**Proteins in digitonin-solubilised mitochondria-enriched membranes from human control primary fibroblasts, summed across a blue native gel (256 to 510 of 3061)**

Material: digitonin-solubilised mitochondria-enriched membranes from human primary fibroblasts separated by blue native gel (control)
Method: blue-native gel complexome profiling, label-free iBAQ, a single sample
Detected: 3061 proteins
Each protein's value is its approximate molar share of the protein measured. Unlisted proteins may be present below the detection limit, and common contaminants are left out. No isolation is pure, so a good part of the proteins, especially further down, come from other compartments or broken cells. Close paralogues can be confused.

| Gene | Protein name | Share (%) | Known location |
| --- | --- | --- | --- |
| ATP5PF | ATP synthase peripheral stalk subunit F6, mitochondrial | 0.082 | mitochondrion |
| ATL3 | Atlastin-3 | 0.081 | endoplasmic reticulum |
| LASP1 | LIM and SH3 domain protein 1 | 0.081 | cytoplasm and cell cortex |
| CLIC4 | Chloride intracellular channel protein 4 | 0.08 | cytoplasm and cytoskeleton |
| GSTP1 | Glutathione S-transferase P | 0.08 | cytoplasm and mitochondrion |
| HSP90AA1 | Heat shock protein HSP 90-alpha | 0.079 | nucleus and cytoplasm |
| SPCS2 | Signal peptidase complex subunit 2 | 0.078 | endoplasmic reticulum |
| RAN | GTP-binding nuclear protein Ran | 0.078 | nucleus and cytoplasm |
| VCL | Vinculin | 0.078 | cell membrane and cell junction |
| CYB5A | Cytochrome b5 | 0.078 | endoplasmic reticulum and microsome membrane |
| SLC1A5 | Neutral amino acid transporter B(0) | 0.078 | cell membrane and melanosome |
| RPL18 | Large ribosomal subunit protein eL18 | 0.078 | cytoplasm and cytosol |
| ARF1/ARF3 | ADP-ribosylation factor 1 | 0.077 | Golgi and synapse |
| SLC16A3 | Monocarboxylate transporter 4 | 0.077 | cell membrane and basolateral cell membrane |
| WDR1 | WD repeat-containing protein 1 | 0.077 | cytoplasm and cytoskeleton |
| PHB1 | Prohibitin 1 | 0.077 | mitochondrion and nucleus |
| ASPH | Aspartyl/asparaginyl beta-hydroxylase | 0.077 | endoplasmic reticulum and sarcoplasmic reticulum membrane |
| NDUFB4 | NADH dehydrogenase [ubiquinone] 1 beta subcomplex subunit 4 | 0.077 | mitochondrion |
| RPS9 | Small ribosomal subunit protein uS4 | 0.077 | cytoplasm and nucleus |
| AK3 | GTP:AMP phosphotransferase AK3, mitochondrial | 0.076 | mitochondrion |
| TOMM20 | Mitochondrial import receptor subunit TOM20 homolog | 0.074 | mitochondrion |
| SEPTIN7 | Septin-7 | 0.074 | cytoplasm and chromosome |
| SNX3 | Sorting nexin-3 | 0.073 | early endosome and cytoplasmic vesicle |
| COX7A2 | Cytochrome c oxidase subunit 7A2, mitochondrial | 0.073 | mitochondrion |
| CTSB | Cathepsin B | 0.073 | lysosome and melanosome |
| CRIP2 | Cysteine-rich protein 2 | 0.073 |  |
| S100A4 | Protein S100-A4 | 0.073 | secreted and nucleus |
| VDAC3 | Non-selective voltage-gated ion channel VDAC3 | 0.072 | mitochondrion and membrane |
| ALDH18A1 | Delta-1-pyrroline-5-carboxylate synthase | 0.071 | mitochondrion |
| NDUFA13 | NADH dehydrogenase [ubiquinone] 1 alpha subcomplex subunit 13 | 0.071 | mitochondrion and nucleus |
| MYL12A/MYL12B | Myosin regulatory light chain 12A | 0.071 |  |
| LRPPRC | Leucine-rich PPR motif-containing protein, mitochondrial | 0.071 | mitochondrion and nucleus |
| SLC25A11 | Mitochondrial 2-oxoglutarate/malate carrier protein | 0.071 | mitochondrion |
| ERGIC1 | Endoplasmic reticulum-Golgi intermediate compartment protein 1 | 0.071 | endoplasmic reticulum and Golgi |
| CD9 | CD9 antigen | 0.07 | cell membrane and membrane |
| CSRP1 | Cysteine and glycine-rich protein 1 | 0.069 | nucleus |
| HMGB1 | High mobility group protein B1 | 0.069 | nucleus and chromosome |
| SLIRP | SRA stem-loop-interacting RNA-binding protein, mitochondrial | 0.068 | mitochondrion and nucleus |
| RPS19 | Small ribosomal subunit protein eS19 | 0.068 | cytoplasm and nucleus |
| IKBIP | Inhibitor of nuclear factor kappa-B kinase-interacting protein | 0.067 | endoplasmic reticulum |
| TPT1 | Translationally-controlled tumor protein | 0.067 | cytoplasm |
| RPL10A | Large ribosomal subunit protein uL1 | 0.067 | cytoplasm |
| UBE2L3 | Ubiquitin-conjugating enzyme E2 L3 | 0.067 | nucleus and cytoplasm |
| LAMP1 | Lysosome-associated membrane glycoprotein 1 | 0.067 | lysosome and endosome membrane |
| RPL9 | Large ribosomal subunit protein uL6 | 0.067 | cytoplasm |
| RPS26/RPS26P11 | Small ribosomal subunit protein eS26 | 0.067 | cytoplasm and cytosol |
| COL6A3 | Collagen alpha-3(VI) chain | 0.066 | secreted and extracellular space |
| CYC1 | Cytochrome c1, heme protein, mitochondrial | 0.066 | mitochondrion |
| HIBADH | 3-hydroxyisobutyrate dehydrogenase, mitochondrial | 0.065 | mitochondrion |
| TOMM40 | Mitochondrial import receptor subunit TOM40 homolog | 0.065 | mitochondrion |
| TOMM70 | Mitochondrial import receptor subunit TOM70 | 0.065 | mitochondrion |
| PCYOX1 | Prenylcysteine oxidase 1 | 0.065 | lysosome |
| GNB2 | Guanine nucleotide-binding protein G(I)/G(S)/G(T) subunit beta-2 | 0.065 | cytoplasm and perinuclear region |
| TMEM119 | Transmembrane protein 119 | 0.065 | cell membrane and cytoplasm |
| HSPB6 | Heat shock protein beta-6 | 0.065 | cytoplasm and nucleus |
| SUCLG1 | Succinate--CoA ligase [ADP/GDP-forming] subunit alpha, mitochondrial | 0.065 | mitochondrion |
| UQCRQ | Cytochrome b-c1 complex subunit 8 | 0.064 | mitochondrion |
| ACAA2 | 3-ketoacyl-CoA thiolase, mitochondrial | 0.064 | mitochondrion |
| CDC42 | Cell division control protein 42 homolog | 0.064 | cell membrane and cytoplasm |
| NDUFA5 | NADH dehydrogenase [ubiquinone] 1 alpha subcomplex subunit 5 | 0.063 | mitochondrion |
| NDUFV1 | NADH dehydrogenase [ubiquinone] flavoprotein 1, mitochondrial | 0.063 | mitochondrion |
| NDUFS1 | NADH-ubiquinone oxidoreductase 75 kDa subunit, mitochondrial | 0.063 | mitochondrion |
| RPL18A | Large ribosomal subunit protein eL20 | 0.063 | cytoplasm |
| TRIM4 | E3 ubiquitin-protein ligase TRIM4 | 0.062 | cytoplasm |
| PTGES3 | Prostaglandin E synthase 3 | 0.061 | cytoplasm |
| TXN | Thioredoxin | 0.061 | nucleus and cytoplasm |
| CNN3 | Calponin-3 | 0.061 |  |
| RPL10 | Large ribosomal subunit protein uL16 | 0.06 | cytoplasm |
| RPL15 | Large ribosomal subunit protein eL15 | 0.06 | cytoplasm |
| SLC3A2 | Amino acid transporter heavy chain SLC3A2 | 0.06 | apical cell membrane and cell membrane |
| ATP1A1 | Sodium/potassium-transporting ATPase subunit alpha-1 | 0.06 | cell membrane and basolateral cell membrane |
| MXRA7 | Matrix-remodeling-associated protein 7 | 0.059 | membrane |
| TMX1 | Thioredoxin-related transmembrane protein 1 | 0.059 | endoplasmic reticulum and mitochondrion |
| MARCKS | Myristoylated alanine-rich C-kinase substrate | 0.059 | cell membrane and cytoplasm |
| S100A16 | Protein S100-A16 | 0.058 | nucleus and nucleolus |
| NNT | NAD(P) transhydrogenase, mitochondrial | 0.058 | mitochondrion |
| RRBP1 | Ribosome-binding protein 1 | 0.058 | endoplasmic reticulum |
| NDUFS3 | NADH dehydrogenase [ubiquinone] iron-sulfur protein 3, mitochondrial | 0.058 | mitochondrion |
| CAP1 | Adenylyl cyclase-associated protein 1 | 0.058 | cell membrane |
| RPL30 | Large ribosomal subunit protein eL30 | 0.058 | cytoplasm |
| ERP44 | Endoplasmic reticulum resident protein 44 | 0.058 | endoplasmic reticulum |
| PLPP3 | Phospholipid phosphatase 3 | 0.058 | cell membrane and basolateral cell membrane |
| SRPRB | Signal recognition particle receptor subunit beta | 0.057 | endoplasmic reticulum |
| HYOU1 | Hypoxia up-regulated protein 1 | 0.057 | endoplasmic reticulum |
| VAMP2 | Vesicle-associated membrane protein 2 | 0.057 | cytoplasmic vesicle and secretory vesicle |
| GRPEL1 | GrpE protein homolog 1, mitochondrial | 0.057 | mitochondrion |
| IARS2 | Isoleucine--tRNA ligase, mitochondrial | 0.056 | mitochondrion |
| RPL21 | Large ribosomal subunit protein eL21 | 0.056 | cytoplasm and cytosol |
| ACAT1 | Acetyl-CoA acetyltransferase, mitochondrial | 0.056 | mitochondrion |
| NACA | Nascent polypeptide-associated complex subunit alpha | 0.056 | cytoplasm and nucleus |
| VKORC1 | Vitamin K epoxide reductase complex subunit 1 | 0.055 | endoplasmic reticulum |
| FSCN1 | Fascin | 0.055 | cytoplasm and cytosol |
| GLUD1/GLUD2 | Glutamate dehydrogenase 1, mitochondrial | 0.055 | mitochondrion and endoplasmic reticulum |
| RPL4 | Large ribosomal subunit protein uL4 | 0.055 | cytoplasm |
| CSPG4 | Chondroitin sulfate proteoglycan 4 | 0.054 | cell membrane and apical cell membrane |
| RPS2 | Small ribosomal subunit protein uS5 | 0.054 | cytoplasm and nucleus |
| SLC33A1 | Acetyl-coenzyme A transporter 1 | 0.054 | endoplasmic reticulum |
| UQCRFS1/UQCRFS1P1 | Cytochrome b-c1 complex subunit Rieske, mitochondrial | 0.054 | mitochondrion |
| NPTN | Neuroplastin | 0.053 | cell membrane and postsynaptic density |
| ALDH1L2 | Mitochondrial 10-formyltetrahydrofolate dehydrogenase | 0.053 | mitochondrion |
| RNH1 | Ribonuclease inhibitor | 0.053 | cytoplasm and nucleus |
| HM13 | Signal peptide peptidase | 0.053 | endoplasmic reticulum and membrane |
| CRABP2 | Cellular retinoic acid-binding protein 2 | 0.053 | cytoplasm and endoplasmic reticulum |
| SEC61G | Protein transport protein Sec61 subunit gamma | 0.053 | endoplasmic reticulum |
| FHL1 | Four and a half LIM domains protein 1 | 0.053 | cytoplasm and nucleus |
| ERP29 | Endoplasmic reticulum resident protein 29 | 0.053 | endoplasmic reticulum and melanosome |
| NCLN | BOS complex subunit NCLN | 0.052 | endoplasmic reticulum |
| SFXN3 | Sideroflexin-3 | 0.052 | mitochondrion |
| ANXA4 | Annexin A4 | 0.052 | zymogen granule membrane |
| TUBB6 | Tubulin beta-6 chain | 0.052 | cytoplasm and cytoskeleton |
| RPS15A | Small ribosomal subunit protein uS8 | 0.052 | cytoplasm and nucleus |
| FKBP11 | Peptidyl-prolyl cis-trans isomerase FKBP11 | 0.051 | membrane |
| RPS10/RPS10P5 | Small ribosomal subunit protein eS10 | 0.051 | cytoplasm and nucleus |
| YWHAG | 14-3-3 protein gamma | 0.051 | cytoplasm and cytosol |
| HNRNPK | Heterogeneous nuclear ribonucleoprotein K | 0.051 | cytoplasm and nucleus |
| HDLBP | Vigilin | 0.051 | cytoplasm and nucleus |
| RAB3B | Ras-related protein Rab-3B | 0.051 | cell membrane and Golgi |
| PLIN3 | Perilipin-3 | 0.05 | lipid droplet and endosome membrane |
| TLN1 | Talin-1 | 0.05 | cell projection and ruffle membrane |
| CAPNS1 | Calpain small subunit 1 | 0.05 | cytoplasm and cell membrane |
| RPS17 | Small ribosomal subunit protein eS17 | 0.05 | cytoplasm and nucleus |
| SOD1 | Superoxide dismutase [Cu-Zn] | 0.05 | cytoplasm and nucleus |
| CAPZA1 | F-actin-capping protein subunit alpha-1 | 0.05 | cytoplasm and cytoskeleton |
| RAC1/RAC3 | Ras-related C3 botulinum toxin substrate 1 | 0.05 | cell membrane and melanosome |
| ARPC5 | Actin-related protein 2/3 complex subunit 5 | 0.049 | cytoplasm and cytoskeleton |
| OSTC | Oligosaccharyltransferase complex subunit OSTC | 0.049 | endoplasmic reticulum and membrane |
| PARK7 | Parkinson disease protein 7 | 0.049 | cell membrane and cytoplasm |
| UFM1 | Ubiquitin-fold modifier 1 | 0.048 | nucleus and cytoplasm |
| NDUFA6 | NADH dehydrogenase [ubiquinone] 1 alpha subcomplex subunit 6 | 0.048 | mitochondrion |
| COL6A2 | Collagen alpha-2(VI) chain | 0.048 | secreted and extracellular space |
| TKT | Transketolase | 0.048 |  |
| TCP1 | T-complex protein 1 subunit alpha | 0.048 | cytoplasm and cytosol |
| IMMT | MICOS complex subunit MIC60 | 0.047 | mitochondrion |
| CRIP1 | Cysteine-rich protein 1 | 0.047 |  |
| OXCT1 | Succinyl-CoA:3-ketoacid coenzyme A transferase 1, mitochondrial | 0.047 | mitochondrion |
| RPL5 | Large ribosomal subunit protein uL18 | 0.047 | cytoplasm and nucleus |
| HLA-A | HLA class I histocompatibility antigen, A alpha chain | 0.047 | cell membrane and endoplasmic reticulum |
| TMEM109 | Voltage-gated monoatomic cation channel TMEM109 | 0.046 | nucleus and endoplasmic reticulum |
| RPL27A | Large ribosomal subunit protein uL15 | 0.046 | cytoplasm |
| RRAS2 | Ras-related protein R-Ras2 | 0.046 | cell membrane and Golgi |
| PCBP1 | Poly(rC)-binding protein 1 | 0.046 | nucleus and cytoplasm |
| RPL19 | Large ribosomal subunit protein eL19 | 0.046 | cytoplasm |
| SND1 | Staphylococcal nuclease domain-containing protein 1 | 0.046 | cytoplasm and nucleus |
| ARPC3 | Actin-related protein 2/3 complex subunit 3 | 0.046 | cytoplasm and cytoskeleton |
| CD109 | CD109 antigen | 0.046 | cell membrane |
| VMA21 | Vacuolar ATPase assembly integral membrane protein VMA21 | 0.046 | endoplasmic reticulum and cytoplasmic vesicle |
| PEA15 | Astrocytic phosphoprotein PEA-15 | 0.046 | cytoplasm |
| ACTN1 | Alpha-actinin-1 | 0.046 | cytoplasm and cytoskeleton |
| ALDH2 | Aldehyde dehydrogenase, mitochondrial | 0.045 | mitochondrion |
| CRTAP | Cartilage-associated protein | 0.045 | secreted and extracellular space |
| IDH3A | Isocitrate dehydrogenase [NAD] subunit alpha, mitochondrial | 0.045 | mitochondrion |
| IVD | Isovaleryl-CoA dehydrogenase, mitochondrial | 0.045 | mitochondrion |
| COTL1 | Coactosin-like protein | 0.045 | cytoplasm and cytoskeleton |
| SEPTIN9 | Septin-9 | 0.045 | cytoplasm and cytoskeleton |
| TM9SF2 | Transmembrane 9 superfamily member 2 | 0.044 | endosome membrane and Golgi |
| RPS23 | Small ribosomal subunit protein uS12 | 0.044 | cytoplasm and cytosol |
| RPL35A | Large ribosomal subunit protein eL33 | 0.044 | cytoplasm |
| MICOS10 | MICOS complex subunit MIC10 | 0.044 | mitochondrion |
| NDUFA11 | NADH dehydrogenase [ubiquinone] 1 alpha subcomplex subunit 11 | 0.044 | mitochondrion |
| ETHE1 | Persulfide dioxygenase ETHE1, mitochondrial | 0.044 | cytoplasm and nucleus |
| NDUFB1 | NADH dehydrogenase [ubiquinone] 1 beta subcomplex subunit 1 | 0.043 | mitochondrion |
| PEBP1 | Phosphatidylethanolamine-binding protein 1 | 0.043 | cytoplasm |
| SH3BGRL3 | SH3 domain-binding glutamic acid-rich-like protein 3 | 0.043 | cytoplasm and cytosol |
| TMED2 | Transmembrane emp24 domain-containing protein 2 | 0.043 | cytoplasmic vesicle membrane and cytoplasmic vesicle |
| NFU1 | NFU1 iron-sulfur cluster scaffold homolog, mitochondrial | 0.043 | mitochondrion and cytoplasm |
| NDUFB9 | NADH dehydrogenase [ubiquinone] 1 beta subcomplex subunit 9 | 0.042 | mitochondrion |
| RPL36 | Large ribosomal subunit protein eL36 | 0.042 | cytoplasm and cytosol |
| ERLIN1 | Erlin-1 | 0.042 | endoplasmic reticulum |
| PDHB | Pyruvate dehydrogenase E1 component subunit beta, mitochondrial | 0.042 | mitochondrion |
| HSD17B12 | Very-long-chain 3-oxoacyl-CoA reductase | 0.042 | endoplasmic reticulum |
| ATP1B3 | Sodium/potassium-transporting ATPase subunit beta-3 | 0.042 | apical cell membrane and basolateral cell membrane |
| DLAT | Dihydrolipoyllysine-residue acetyltransferase component of pyruvate dehydrogenase complex, mitochondrial | 0.041 | mitochondrion |
| HACD3 | Very-long-chain (3R)-3-hydroxyacyl-CoA dehydratase 3 | 0.041 | endoplasmic reticulum |
| MYOF | Myoferlin | 0.041 | cell membrane and nucleus |
| RPS28 | Small ribosomal subunit protein eS28 | 0.041 | cytoplasm and cytosol |
| TMX3 | Protein disulfide-isomerase TMX3 | 0.041 | endoplasmic reticulum |
| NDUFC2/NDUFC2-KCTD14 | NADH dehydrogenase [ubiquinone] 1 subunit C2 | 0.041 | mitochondrion |
| CRYZ | Quinone oxidoreductase | 0.041 | cytoplasm |
| RPL13A/RPL13AP3 | Large ribosomal subunit protein uL13 | 0.041 | cytoplasm |
| RPS27 | Small ribosomal subunit protein eS27 | 0.041 | cytoplasm and nucleus |
| NCEH1 | Neutral cholesterol ester hydrolase 1 | 0.04 | cell membrane and microsome |
| RPL36AL/RPL36A | Ribosomal protein eL42-like | 0.04 | cytoplasm |
| LMAN2 | Vesicular integral-membrane protein VIP36 | 0.04 | endoplasmic reticulum and Golgi |
| MPDU1 | Mannose-P-dolichol utilization defect 1 protein | 0.04 | membrane |
| CCT3 | T-complex protein 1 subunit gamma | 0.04 | cytoplasm |
| CCT8 | T-complex protein 1 subunit theta | 0.039 | cytoplasm and cytoskeleton |
| NDUFA10 | NADH dehydrogenase [ubiquinone] 1 alpha subcomplex subunit 10, mitochondrial | 0.039 | mitochondrion |
| ECI1 | Enoyl-CoA delta isomerase 1, mitochondrial | 0.039 | mitochondrion |
| RPL11 | Large ribosomal subunit protein uL5 | 0.039 | nucleus and nucleolus |
| NDUFB10 | NADH dehydrogenase [ubiquinone] 1 beta subcomplex subunit 10 | 0.039 | mitochondrion |
| YWHAH | 14-3-3 protein eta | 0.039 |  |
| GSTK1 | Glutathione S-transferase kappa 1 | 0.039 | peroxisome |
| SPCS3 | Signal peptidase complex subunit 3 | 0.039 | endoplasmic reticulum |
| TXN2 | Thioredoxin, mitochondrial | 0.039 | mitochondrion |
| RER1 | Protein RER1 | 0.039 | Golgi |
| ALDH4A1 | Delta-1-pyrroline-5-carboxylate dehydrogenase, mitochondrial | 0.038 | mitochondrion |
| TBCB | Tubulin-folding cofactor B | 0.038 | cytoplasm and cytoskeleton |
| RAB14 | Ras-related protein Rab-14 | 0.038 | recycling endosome and early endosome membrane |
| SUCLG2 | Succinate--CoA ligase [GDP-forming] subunit beta, mitochondrial | 0.038 | mitochondrion |
| RAB13 | Ras-related protein Rab-13 | 0.038 | cell membrane and cytoplasmic vesicle membrane |
| NDUFA7 | NADH dehydrogenase [ubiquinone] 1 alpha subcomplex subunit 7 | 0.038 | mitochondrion |
| TECR | Very-long-chain enoyl-CoA reductase | 0.038 | endoplasmic reticulum |
| B2M | Beta-2-microglobulin | 0.038 | secreted and cell surface |
| ZYX | Zyxin | 0.037 | cytoplasm and cytoskeleton |
| NDUFB5 | NADH dehydrogenase [ubiquinone] 1 beta subcomplex subunit 5, mitochondrial | 0.037 | mitochondrion |
| RPS6 | Small ribosomal subunit protein eS6 | 0.037 | cytoplasm and nucleus |
| SEC11A | Signal peptidase complex catalytic subunit SEC11A | 0.037 | endoplasmic reticulum |
| SPARC | SPARC | 0.037 | secreted and extracellular space |
| TUBB2A | Tubulin beta-2A chain | 0.037 | cytoplasm and cytoskeleton |
| NDUFB3 | NADH dehydrogenase [ubiquinone] 1 beta subcomplex subunit 3 | 0.037 | mitochondrion |
| CCT7 | T-complex protein 1 subunit eta | 0.037 | cytoplasm |
| RAD23B | UV excision repair protein RAD23 homolog B | 0.037 | nucleus and cytoplasm |
| CAMK2D | Calcium/calmodulin-dependent protein kinase type II subunit delta | 0.037 | cell membrane and sarcolemma |
| MRPL41 | Large ribosomal subunit protein mL41 | 0.037 | mitochondrion |
| RPL34 | Large ribosomal subunit protein eL34 | 0.037 | cytoplasm and cytosol |
| PSMA7 | Proteasome subunit alpha type-7 | 0.037 | cytoplasm and nucleus |
| RAB32 | Ras-related protein Rab-32 | 0.036 | mitochondrion and cytoplasmic vesicle |
| NDUFV2 | NADH dehydrogenase [ubiquinone] flavoprotein 2, mitochondrial | 0.036 | mitochondrion |
| NDUFS2 | NADH dehydrogenase [ubiquinone] iron-sulfur protein 2, mitochondrial | 0.036 | mitochondrion |
| SLC25A1 | Tricarboxylate transport protein, mitochondrial | 0.036 | mitochondrion |
| NDUFA12 | NADH dehydrogenase [ubiquinone] 1 alpha subcomplex subunit 12 | 0.036 | mitochondrion |
| ACADM | Medium-chain specific acyl-CoA dehydrogenase, mitochondrial | 0.036 | mitochondrion |
| SET/SETSIP | Protein SET | 0.036 | cytoplasm and cytosol |
| PITRM1 | Presequence protease, mitochondrial | 0.036 | mitochondrion |
| RPL26L1/RPL26 | Ribosomal protein uL24-like | 0.036 |  |
| GDI2 | Rab GDP dissociation inhibitor beta | 0.036 | cytoplasm and membrane |
| FKBP2 | Peptidyl-prolyl cis-trans isomerase FKBP2 | 0.036 | endoplasmic reticulum |
| CCT6A | T-complex protein 1 subunit zeta | 0.036 | cytoplasm |
| DYNC1H1 | Cytoplasmic dynein 1 heavy chain 1 | 0.036 | cytoplasm and cytoskeleton |
| GPD2 | Glycerol-3-phosphate dehydrogenase, mitochondrial | 0.036 | mitochondrion |
| RPS3A | Small ribosomal subunit protein eS1 | 0.036 | cytoplasm and nucleus |
| ALDH9A1 | 4-trimethylaminobutyraldehyde dehydrogenase | 0.036 | cytoplasm and cytosol |
| MDH1 | Malate dehydrogenase, cytoplasmic | 0.035 | cytoplasm and cytosol |
| EZR | Ezrin | 0.035 | apical cell membrane and cell projection |
| PDHA1 | Pyruvate dehydrogenase E1 component subunit alpha, somatic form, mitochondrial | 0.035 | mitochondrion |
| PCK2 | Phosphoenolpyruvate carboxykinase [GTP], mitochondrial | 0.035 | mitochondrion |
| SIGMAR1 | Sigma non-opioid intracellular receptor 1 | 0.035 | nucleus and cytoplasmic vesicle |
| FLNB | Filamin-B | 0.035 | cytoplasm and cell cortex |
| SUCLA2 | Succinate--CoA ligase [ADP-forming] subunit beta, mitochondrial | 0.035 | mitochondrion |
| NDUFS5 | NADH dehydrogenase [ubiquinone] iron-sulfur protein 5 | 0.034 | mitochondrion |
| FKBP1A | Peptidyl-prolyl cis-trans isomerase FKBP1A | 0.034 | cytoplasm and cytosol |
| NDUFA9 | NADH dehydrogenase [ubiquinone] 1 alpha subcomplex subunit 9, mitochondrial | 0.034 | mitochondrion |
| EIF6 | Eukaryotic translation initiation factor 6 | 0.034 | cytoplasm and nucleus |
| ALDH1B1 | Aldehyde dehydrogenase X, mitochondrial | 0.033 | mitochondrion |
| RALA | Ras-related protein Ral-A | 0.033 | cell membrane and cleavage furrow |
| RHOG | Rho-related GTP-binding protein RhoG | 0.033 | cell membrane |
| GPI | Glucose-6-phosphate isomerase | 0.033 | cytoplasm and secreted |
| DPYSL2 | Dihydropyrimidinase-related protein 2 | 0.033 | cytoplasm and cytosol |
| CCT2 | T-complex protein 1 subunit beta | 0.033 | cytoplasm |
| PPP1CA | Serine/threonine-protein phosphatase PP1-alpha catalytic subunit | 0.033 | cytoplasm and nucleus |
| FKBP8 | Peptidyl-prolyl cis-trans isomerase FKBP8 | 0.033 | mitochondrion |
| RPS24 | Small ribosomal subunit protein eS24 | 0.033 | cytoplasm and nucleus |
| CHCHD3 | MICOS complex subunit MIC19 | 0.033 | mitochondrion and cytoplasm |
| NOMO2/NOMO3 | BOS complex subunit NOMO2 | 0.033 | endoplasmic reticulum |
| SLC25A24 | Mitochondrial adenyl nucleotide antiporter SLC25A24 | 0.032 | mitochondrion |